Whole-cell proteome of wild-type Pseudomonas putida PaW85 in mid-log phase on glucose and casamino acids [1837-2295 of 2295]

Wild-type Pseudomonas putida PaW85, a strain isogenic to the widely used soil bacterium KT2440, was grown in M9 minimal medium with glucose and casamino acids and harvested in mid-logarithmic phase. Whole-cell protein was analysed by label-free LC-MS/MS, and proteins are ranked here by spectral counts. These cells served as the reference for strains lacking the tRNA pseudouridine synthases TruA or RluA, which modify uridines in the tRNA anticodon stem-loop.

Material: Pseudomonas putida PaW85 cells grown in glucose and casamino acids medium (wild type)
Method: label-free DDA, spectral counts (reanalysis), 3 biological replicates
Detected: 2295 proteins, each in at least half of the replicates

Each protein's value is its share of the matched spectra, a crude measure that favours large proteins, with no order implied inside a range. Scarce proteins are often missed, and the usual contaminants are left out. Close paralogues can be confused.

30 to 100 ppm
Gene	Protein
A0A059UYG5	DotU family type IV/VI secretion system protein
A0A177SVW2	HTH-type transcriptional regulator BetI
A0A179RAR5	YheV family putative metal-binding protein
A0A1L7N7B9	LysR family transcriptional regulator
A0A1X0ZV68	Short-chain dehydrogenase
A0A7D5ZVU0	Alpha/beta fold hydrolase
A3L25_005080	histidine kinase
A3L25_007735	Biopolymer transporter ExbD
A3L25_010825	Amino acid permease
A3L25_013640	LysR family transcriptional regulator
A3L25_019880	Bacteriocin
A3L25_021395	GntR family transcriptional regulator
A3L25_022220	Flagellar protein FliT
A3L25_024985	Oxaloacetate decarboxylase
A3L25_029075	Efflux RND transporter periplasmic adaptor subunit
accD_2	Acetyl-coenzyme A carboxylase carboxyl transferase subunit beta
acrB	Multidrug efflux pump subunit AcrB
acs-2	Acetyl-coenzyme A synthetase
apaG	Protein ApaG
artQ	Arginine ABC transporter permease protein ArtQ
aruF	Arginine N-succinyltransferase
atpB	ATP synthase subunit a
atpC	ATP synthase epsilon chain
AYO28_21305	Signal peptidase I
AYO28_24680	H-NS histone
B7H17_07365	D,D-heptose 1,7-bisphosphate phosphatase
B7H17_08960	ATP-dependent helicase HrpB
B7H17_12900	Glyoxalase
B7H17_13130	Glyceraldehyde-3-phosphate dehydrogenase
B7H17_18955	Flagellar hook-associated protein 1
B8W72_12325	Dihydrofolate synthase/folylpolyglutamate synthase
B8W72_12480	Protein BatD
B8W72_12725	Zinc transporter ZntB
B8W72_14235	Cytochrome c oxidase subunit 2
B8W72_14380	NADPH:quinone reductase
B8W72_14820	Dihydrolipoyl dehydrogenase
B8W72_15800	Trans-aconitate 2-methyltransferase
B8W72_18905	Putative 3-methyladenine DNA glycosylase
B8W72_18990	Precorrin-3B C(17)-methyltransferase
B8W72_21510	Flagellar motor protein MotB
B8W72_21790	Amino acid ABC transporter permease
B8W72_22395	Metalloregulator ArsR/SmtB family transcription factor
B8W72_23730	Nitric oxide reductase transcription regulator
B8W72_24820	LysR family transcriptional regulator
B8W72_26545	Sulfate transport system permease protein CysW
B8W72_28085	Chromosome partitioning protein ParA
B8W72_29195	Glycine/betaine ABC transporter substrate-binding protein
BGP80_07505	Glycine zipper 2TM domain-containing protein
BGP80_08045	BolA family transcriptional regulator
BGP80_11835	Dihydrolipoyllysine-residue succinyltransferase component of 2-oxoglutarate dehydrogenase complex
BGP80_12045	ABC transporter substrate-binding protein
BGP82_00455	Uncharacterized protein
BGP82_00740	DUF1795 domain-containing protein
BGP82_01030	Lipoprotein
BGP82_01415	2,3-dihydroxy-2,3-dihydro-p-cumate dehydrogenase
BGP82_02240	Diguanylate cyclase
BGP82_03375	2,5-didehydrogluconate reductase B
BGP82_04905	Dihydrodipicolinate synthase family protein
BGP82_06405	Bifunctional adenosylcobalamin biosynthesis protein
BGP82_06505	Nucleoside triphosphate pyrophosphohydrolase
BGP82_06555	Peroxiredoxin
BGP82_07205	TetR family transcriptional regulator
BGP82_07330	Chemotaxis protein CheR
BGP82_07440	Acyl-CoA thioesterase
BGP82_07795	MFS transporter
BGP82_07810	Uncharacterized protein
BGP82_08175	BON domain-containing protein
BGP82_08810	Antibiotic biosynthesis monooxygenase
BGP82_09150	Cell division ATP-binding protein FtsE
BGP82_09855	Lipoprotein
BGP82_09920	Phosphate regulon transcriptional regulatory protein PhoB
BGP82_10345	Gamma-glutamylcyclotransferase
BGP82_10830	Cd(II)/Pb(II)-responsive transcriptional regulator
BGP82_11470	Ribosomal RNA small subunit methyltransferase E
BGP82_11800	TIGR01666 family membrane protein
BGP82_11970	Nitrate reductase
BGP82_12425	Precorrin-3B synthase
BGP82_12765	NAD(FAD)-utilizing dehydrogenase
BGP82_13165	DNA-binding response regulator
BGP82_13415	Amidase
BGP82_13660	Cupin domain-containing protein
BGP82_14270	NADPH-dependent FMN reductase ArsH
BGP82_15710	Choline transporter
BGP82_15880	Alpha/beta hydrolase
BGP82_17695	ABC transporter substrate-binding protein
BGP82_18235	Aldehyde-activating protein
BGP82_18385	GntR family transcriptional regulator
BGP82_18455	Flagellar protein FliL
BGP82_19805	Uncharacterized protein
BGP82_20475	Phosphatidylglycerol lysyltransferase
BGP82_21840	Transcriptional regulator ArgP
BGP82_22475	1,6-anhydro-N-acetylmuramyl-L-alanine amidase AmpD
BGP82_23550	Uncharacterized protein
BGP82_24340	Aminodeoxychorismate/anthranilate synthase component II
BGP82_25740	Uncharacterized protein
BGP82_28920	LysR family transcriptional regulator
BGP84_01695	L,D-TPase catalytic domain-containing protein
BGP84_05890	Exopolyphosphatase
BGP84_11125	Carboxynorspermidine/carboxyspermidine decarboxylase
BGP84_18130	NADH-flavin reductase
BGP84_18775	Fatty acid methyltransferase
BGP84_19925	ADP compounds hydrolase NudE
BL240_02305	Sugar ABC transporter ATP-binding protein
BL240_04905	Aminopeptidase N
BL240_04990	Dihydrodipicolinate synthase family protein
BL240_06095	Conjugal transfer protein TraR
BL240_09095	aconitate hydratase
BL240_13060	Peptidyl-prolyl cis-trans isomerase
BL240_14770	HTH-type transcriptional regulator PtxS
BL240_19540	Cytochrome c oxidase accessory protein CcoG
BL240_20045	Flagellar motor switch protein FliN
BL240_20850	CsbD family protein
BL240_21135	YcgL domain-containing protein BL240_21135
BL240_21900	DUF2288 domain-containing protein
BL240_24585	Ubiquinone-binding protein
BL240_26045	Uncharacterized protein
BL240_26285	Amino acid ABC transporter substrate-binding protein
BL240_27250	AsnC family transcriptional regulator
BL240_27290	Iron ABC transporter substrate-binding protein
BL240_27675	Cupin domain-containing protein
BL240_27890	FAD-dependent oxidoreductase
C1S65_00045	LysR family transcriptional regulator
C1S65_09800	Inactive transglutaminase fused to 7 transmembrane helices
C1S65_17285	PQQ-dependent sugar dehydrogenase
C1S65_17500	LysR family transcriptional regulator
C1S65_18730	Flagellum-specific ATP synthase
C2H86_04520	Alpha-ribazole phosphatase family protein
C2H86_06120	IS66 family transposase
C2H86_06865	FadR family transcriptional regulator
C2H86_07235	histidine kinase
C2H86_08865	Protein-glutamate O-methyltransferase CheR
C2H86_08890	3-hydroxybutyryl-CoA dehydrogenase
C2H86_23955	Methyl-accepting chemotaxis protein
C2H86_25015	NADP-dependent malic enzyme
ccoP1_1	Cbb3-type cytochrome c oxidase subunit
cmk	Cytidylate kinase
coaE	Dephospho-CoA kinase
cobB	Hydrogenobyrinate a,c-diamide synthase
cph2_1	cyclic-guanylate-specific phosphodiesterase
CRX57_06265	Peptidase S24
CRX57_15635	Acyl-CoA thioesterase
cyaY	Iron-sulfur cluster assembly protein CyaY
cysQ	3'(2'),5'-bisphosphate nucleotidase CysQ
DKY63_12130	2-oxoglutarate dehydrogenase E1 component
DKY63_13790	aminomethyltransferase
DKY63_19550	DUF2782 domain-containing protein
DKY63_26110	High-affinity branched-chain amino acid ABC transporter substrate-binding protein
dppF	ABC-type dipeptide transporter
dus_2	tRNA-dihydrouridine(20/20a) synthase
E6B08_07455	DUF485 domain-containing protein
E6B08_21110	Electron transfer flavoprotein-ubiquinone oxidoreductase
E6B08_24960	Porin
eco	Ecotin
EFK07_02980	D-2-hydroxyacid dehydrogenase
EFK07_08750	L-methionine gamma-lyase
EFK07_09850	Helicase
EFK07_14310	Glutathione S-transferase
EFK07_16310	PAS domain S-box protein
EFK07_16635	Aldolase
EFK07_18590	Cysteine hydrolase
EFK07_20775	Aspartate aminotransferase family protein
EFK07_23690	AmpE protein
EFK07_25660	Amino acid ABC transporter
EFK07_25985	Insulinase family protein
exbB_1	Biopolymer transport protein ExbB
exbD	Biopolymer transport protein ExbD
fdnG	Formate dehydrogenase-N subunit alpha
fklB	Peptidyl-prolyl cis-trans isomerase
flgI	Flagellar P-ring protein
flhF	Flagellar biosynthesis protein FlhF
fumC-2	Fumarate hydratase class II
glnL	Sensory histidine kinase/phosphatase NtrB
glpK	Glycerol kinase
gmhA	Phosphoheptose isomerase
gmr_9	cyclic-guanylate-specific phosphodiesterase
GN299_01525	NAD(P)-binding protein
GN299_05315	Uncharacterized protein
GN299_23245	Carbon-nitrogen hydrolase
GN299_23280	Prolyl oligopeptidase family serine peptidase
GN299_25795	High-affinity branched-chain amino acid transport ATP-binding protein
GN299_29075	S49 family peptidase
GN299_29150	Restriction endonuclease type IV Mrr domain-containing protein
GN299_30020	Uncharacterized protein
GN299_30040	LysR family transcriptional regulator
GN299_32535	2Fe-2S iron-sulfur cluster binding domain-containing protein
GN299_32565	DUF2726 domain-containing protein
graA	Addiction module antidote protein, HigA family
greA_3	Transcription elongation factor GreA
gtaB	UTP--glucose-1-phosphate uridylyltransferase
H0H12_00205	LysR family transcriptional regulator
H0H12_00705	Cation:proton antiporter
H0H12_01135	Efflux RND transporter periplasmic adaptor subunit
H0H12_01285	NRDE family protein
H0H12_01710	Divergent polysaccharide deacetylase family protein
H0H12_02050	Purine-binding chemotaxis protein CheW
H0H12_02705	Branched-chain amino acid ABC transporter substrate-binding protein
H0H12_02765	ferroxidase
H0H12_02910	Precorrin-8X methylmutase
H0H12_03085	DNA polymerase III subunit delta
H0H12_03315	TetR/AcrR family transcriptional regulator
H0H12_03730	YqcC family protein
H0H12_05345	ABC transporter substrate-binding protein
H0H12_08160	Multifunctional fatty acid oxidation complex subunit alpha
H0H12_08420	chorismate mutase
H0H12_08610	Alpha/beta hydrolase
H0H12_09160	Arylesterase
H0H12_09275	Zeta toxin family protein
H0H12_09295	Response regulator transcription factor
H0H12_11140	SDR family oxidoreductase
H0H12_11555	GNAT family N-acetyltransferase
H0H12_12630	Riboflavin synthase
H0H12_13305	TetR family transcriptional regulator
H0H12_13640	Carbon-nitrogen hydrolase family protein
H0H12_14055	non-specific protein-tyrosine kinase
H0H12_15785	Aminotransferase class III-fold pyridoxal phosphate-dependent enzyme
H0H12_16295	LysR family transcriptional regulator
H0H12_17530	Xanthine dehydrogenase family protein molybdopterin-binding subunit
H0H12_18355	Cytochrome c4
H0H12_19800	VOC family protein
H0H12_19885	AMP-binding protein
H0H12_20525	DUF4389 domain-containing protein
H0H12_20565	Pirin family protein
H0H12_21520	Sigma-54-dependent Fis family transcriptional regulator
H0H12_22390	MFS transporter
H0H12_22555	Uncharacterized protein
H0H12_23465	NUDIX domain-containing protein
H0H12_23755	TonB-dependent hemoglobin/transferrin/lactoferrin family receptor
H0H12_24450	Quaternary amine transport ATP-binding protein
H0H12_24455	TonB-dependent siderophore receptor
H0H12_25910	YigZ family protein
H0H12_25940	3-phosphoglycerate kinase
H0H12_26120	Caspase family protein
H0H12_26385	Helix-turn-helix transcriptional regulator
H0H12_26730	Sporulation domain-containing protein
H0H12_26820	DUF2157 domain-containing protein
H0H12_26855	carboxylesterase
H0H12_26910	TerB family tellurite resistance protein
H0H12_27305	ATP-dependent zinc protease
H0H12_27440	Uncharacterized protein
H0H12_28040	Rsd/AlgQ family anti-sigma factor
H0H12_28085	TIGR02647 family protein
H0H12_28090	FTR1 family protein
H0H12_28100	HlyD family secretion protein
H0H12_28125	WYL domain-containing protein
H0H12_28280	DUF1127 domain-containing protein
H0H12_28630	DUF883 domain-containing protein
H4C47_00290	Esterase-like activity of phytase family protein
H4C47_00680	Response regulator
H4C47_02575	Peptidyl-prolyl cis-trans isomerase
H4C47_11180	Response regulator
H4C47_11450	Response regulator
H4C47_13360	Methyl-accepting chemotaxis protein
H4C47_21085	Gamma carbonic anhydrase family protein
H4C47_22360	Glycosyltransferase
HB13667_11710	Negative regulator of flagellin synthesis
HB13667_18690	S-formylglutathione hydrolase
HB13667_19325	Fe-S metabolism protein SufE
HB13667_29015	Flagellar assembly protein FliH
hemF	Oxygen-dependent coproporphyrinogen-III oxidase
hnr	Response regulator receiver modulated serine phosphatase
HX798_01160	Aminopeptidase
HX798_11820	Inactive transglutaminase family protein
HX798_14165	Acyl-CoA thioesterase
HX798_27515	Anti-anti-sigma factor
ID616_01925	Methyl-accepting chemotaxis protein
ID616_05110	Ketosteroid isomerase
ID616_08255	YggL family protein
ID616_13160	GntP family permease
ID616_14900	Helix-turn-helix transcriptional regulator
ID616_14910	Alkene reductase
ID616_23485	Transcriptional regulator
ID616_26805	Copper chaperone PCu(A)C
ID616_27205	DUF3298 domain-containing protein
IEC33019_1936	Peptide synthetase
ipk	4-diphosphocytidyl-2-C-methyl-D-erythritol kinase
IR015_01650	Iron ABC transporter permease
IR015_11105	Chromosome partitioning protein ParA
IR015_27260	SDR family oxidoreductase
iscA	Iron-binding protein IscA
ispC	1-deoxy-D-xylulose 5-phosphate reductoisomerase
JEU22_06490	MarR family transcriptional regulator
JEU22_06660	Acetoacetate--CoA ligase
JEU22_07100	Antitoxin
JEU22_07525	Methyl-accepting chemotaxis protein
JEU22_07710	Tetratricopeptide repeat protein
JEU22_08970	histidine kinase
JEU22_09245	Lipoprotein
JEU22_09700	DedA family protein
JEU22_10585	Uncharacterized protein
JEU22_10590	D-2-hydroxyacid dehydrogenase family protein
JEU22_10990	Glutathione-dependent peroxiredoxin
JEU22_11075	Arsenate reductase ArsC
JEU22_11200	PAS sensor domain-containing protein
JEU22_11580	Peptidyl-prolyl cis-trans isomerase
JEU22_11795	TetR/AcrR family transcriptional regulator
JEU22_12315	histidine kinase
JEU22_12385	LexA family transcriptional regulator
JEU22_15145	threonine-phosphate decarboxylase
JEU22_15265	Response regulator transcription factor
JEU22_15375	Helix-turn-helix domain-containing protein
JEU22_15640	Type II toxin-antitoxin system MqsA family antitoxin
JEU22_16255	Carbohydrate porin
JEU22_16290	NUDIX hydrolase
JEU22_16535	Lipoprotein
JEU22_16965	Pilin assembly protein
JEU22_17660	CAP domain-containing protein
JEU22_18390	3-hydroxyisobutyryl-CoA hydrolase
JEU22_19565	FAD-dependent oxidoreductase
JEU22_20285	AsmA family protein
JEU22_20340	L-methionine sulfoximine/L-methionine sulfone acetyltransferase
JEU22_20435	Precorrin-2 C(20)-methyltransferase
JEU22_22125	protein-N(pi)-phosphohistidine--D-fructose phosphotransferase
JEU22_22155	YkgJ family cysteine cluster protein
JEU22_22795	Sulfite reductase flavoprotein subunit alpha
JEU22_23475	ABC transporter ATP-binding protein
JEU22_23935	DeoR/GlpR family transcriptional regulator
JEU22_24215	SPOR domain-containing protein
JEU22_24445	VOC family protein
JEU22_24550	Helix-turn-helix domain-containing protein
JEU22_24920	AraC family transcriptional regulator
JEU22_26355	Alpha/beta fold hydrolase
JEU22_26390	Glycine cleavage system transcriptional repressor
JEU22_26480	DUF4105 domain-containing protein
JEU22_26520	ATP-binding cassette domain-containing protein
JEU22_26665	PLP-dependent aminotransferase family protein
JEU22_26715	OmpA family protein
JEU22_27460	Nitronate monooxygenase
JEU22_27530	AAA family ATPase
JEU22_27655	Polysaccharide biosynthesis/export family protein
JEU22_27665	Helix-turn-helix transcriptional regulator
JEU22_28105	LysR family transcriptional regulator
JEU22_28990	Uncharacterized protein
JEU22_30700	Methyl-accepting chemotaxis protein
JEU22_30945	2-hydroxy-3-oxopropionate reductase
JEU22_31630	ABC transporter permease
JEU22_31935	Lipoprotein
JEU22_32790	Monovalent cation/H+ antiporter subunit D
JEU22_32895	Putrescine transport system permease protein PotI
JEU22_33475	HlyD family secretion protein
JEU22_33660	Heme lyase CcmF/NrfE family subunit
JEU22_33835	IS110-like element ISPpu11 family transposase
KF715C_ch28520	Histidinol-phosphatase
KF715C_ch45360	Uncharacterized protein
KF715C_ch52560	Pseudouridine synthase
KF715C_ch53410	TetR family transcriptional regulator
KF715C_ch53780	Epoxyqueuosine reductase
kup	Probable potassium transport system protein Kup
ldcA_1	Lysine-specific pyridoxal 5'-phosphate-dependent carboxylase LdcA
lldD	L-lactate dehydrogenase
lnt	Apolipoprotein N-acyltransferase
lon_2	Lon protease
lptE	LPS-assembly lipoprotein LptE
M8C81_03455	ATP-binding protein
M8C81_04050	NCS1 family nucleobase:cation symporter-1
M8C81_04310	TetR family transcriptional regulator
M8C81_04340	Lipoprotein
M8C81_04360	SLC13 family permease
M8C81_05050	Immunity protein Tsi6 family protein
M8C81_05560	Chemotaxis protein CheW
M8C81_07250	DUF1285 domain-containing protein
M8C81_08525	MurR/RpiR family transcriptional regulator
M8C81_08545	FAD-binding oxidoreductase
M8C81_09465	Cupredoxin family protein
M8C81_09730	Molecular chaperone
M8C81_10310	2-hydroxyacid dehydrogenase
M8C81_10410	Lipoprotein
M8C81_11205	Iron-containing alcohol dehydrogenase
M8C81_12785	VWA domain-containing protein
M8C81_13135	Translocation and assembly module subunit TamA
M8C81_13445	histidine kinase
M8C81_16055	InaA protein
M8C81_16095	Cytochrome c
M8C81_17585	Helix-turn-helix transcriptional regulator
M8C81_19005	D-alanine--D-alanine ligase A
M8C81_19420	Pilin
M8C81_21130	Peptidyl-prolyl cis-trans isomerase C
M8C81_23585	Acyltransferase
M8C81_24740	C-type cytochrome
M8C81_25410	Ankyrin repeat domain-containing protein
M8C81_25515	tRNA-uridine aminocarboxypropyltransferase
moaE_1	Molybdopterin synthase catalytic subunit
motA-2	Flagellar motor protein MotA
mqo_2	Probable malate:quinone oxidoreductase
murF	UDP-N-acetylmuramoyl-tripeptide--D-alanyl-D-alanine ligase
mutM	Formamidopyrimidine-DNA glycosylase
NCTC7914_03230	ATPase
nfdA_1	Amidohydrolase 3
nth	Endonuclease III
nuoL	NADH-quinone oxidoreductase subunit L
nuoM	NADH-quinone oxidoreductase subunit M
opgG	Glucans biosynthesis protein G
P3W50_01240	Asparaginase
P3W50_06820	META domain-containing protein
P3W50_27060	MarR family transcriptional regulator
pcm	Protein-L-isoaspartate O-methyltransferase
pdxB	Erythronate-4-phosphate dehydrogenase
phaC2	Poly (3-hydroxyalkanoate) polymerase
pip	Proline iminopeptidase
plsX	Phosphate acyltransferase
PPTS312_00410	Sodium/proline symporter
PPTS312_03160	Flagellar protein FliL
PPTS312_11690	Peptidyl-prolyl cis-trans isomerase
PPTS312_14430	Intermembrane phospholipid transport system permease protein MlaE
PPTS312_14620	DNA polymerase III subunit chi
PPTS312_15730	diguanylate cyclase
PPTS312_17140	Glutathione peroxidase
PPTS312_19430	Aminodeoxychorismate lyase
PPTS312_20380	CrfX protein
PPTS312_35160	Aromatic-L-amino-acid decarboxylase
PPTS312_37330	dihydrouracil dehydrogenase (NAD(+))
PPTS312_43490	cysteine synthase
PPTS312_47190	HopJ type III effector protein
PPTS312_48300	Outer membrane protein assembly factor BamE domain-containing protein
PPTS312_49980	Transcriptional regulator
PPTS312_50060	ABC transporter ATP-binding protein
PPUN14671_08040	Glutathione S-transferase
PPUN14671_09670	Acyl-CoA dehydrogenase
PPUN14671_22680	Metal-pseudopaline receptor CntO
PPUN14671_24890	Membrane protein
PPUN14671_39510	DUF1653 domain-containing protein
PPUN14671_43470	NADH-quinone oxidoreductase
PPUN14671_45400	TonB-dependent receptor
pqqE	PqqA peptide cyclase
proA_1	Gamma-glutamyl phosphate reductase
PSEMO_34320	Segregation and condensation protein B
putA_2	Bifunctional protein PutA
Q9R9V3	Uncharacterized protein
queA	S-adenosylmethionine:tRNA ribosyltransferase-isomerase
rbbA	Ribosome-associated ATPase/putative transporter RbbA
rbfA	Ribosome-binding factor A
rimK	Probable alpha-L-glutamate ligase
rimM	Ribosome maturation factor RimM
rlmG	Ribosomal RNA large subunit methyltransferase G
rnc	Ribonuclease 3
rnhB	Ribonuclease HII
rnpA	Ribonuclease P protein component
rppH_1	RNA pyrophosphohydrolase
rseP	Zinc metalloprotease
ruvX	Putative pre-16S rRNA nuclease
secF	Protein-export membrane protein SecF
selA	L-seryl-tRNA(Sec) selenium transferase
slyX	Protein SlyX homolog
spoVD_2	Peptidoglycan D,D-transpeptidase MrdA
srkA	Stress response kinase A
sstT	Serine/threonine transporter SstT
ssuE	FMN reductase (NADPH)
tauA_1	Taurine-binding periplasmic protein
trmD	tRNA (guanine-N(1)-)-methyltransferase
trxA	Thioredoxin
trxC	Thioredoxin-2
tyrA	3-phosphoshikimate 1-carboxyvinyltransferase
ubiA	4-hydroxybenzoate octaprenyltransferase
ung	Uracil-DNA glycosylase
uvrC	UvrABC system protein C
WP8W18C01_08700	Phosphofructokinase
WP8W18C01_20200	Uncharacterized protein
yaeT_2	Outer membrane protein assembly factor BamA
ybeY	Endoribonuclease YbeY
zwf-3	Glucose-6-phosphate 1-dehydrogenase